# Hypothalamic proteins in mice after sleep fragmentation compared with normally sleeping mice

Adult mice had their sleep repeatedly interrupted (sleep fragmentation), and their whole hypothalami were compared with those of undisturbed control mice. The hypothalamus links sleep and circadian timing to hormone release and appetite. The study was looking for sleep-sensitive hypothalamic factors that might explain why sleep loss promotes overeating and obesity.

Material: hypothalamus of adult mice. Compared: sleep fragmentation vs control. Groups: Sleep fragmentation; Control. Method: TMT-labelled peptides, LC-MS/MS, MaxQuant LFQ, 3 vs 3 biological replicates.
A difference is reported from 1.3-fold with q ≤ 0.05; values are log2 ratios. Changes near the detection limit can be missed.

Of 2331 proteins compared, 1 was higher and 2 lower in “Sleep fragmentation” than in “Control”.

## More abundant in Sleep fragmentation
Glrx5: +1.9.

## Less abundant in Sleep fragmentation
Rcn2: -0.8; Atp5if1: -0.5.

Only three proteins pass the test for a difference. Reticulocalbin-2, an endoplasmic reticulum calcium-binding protein that the study proposes is cleaved into a secreted appetite-suppressing hormone, is lower after sleep fragmentation. The other two changes involve mitochondrial proteins: the iron–sulfur cluster assembly factor glutaredoxin-5 is higher, and the ATP synthase inhibitor IF1 is lower.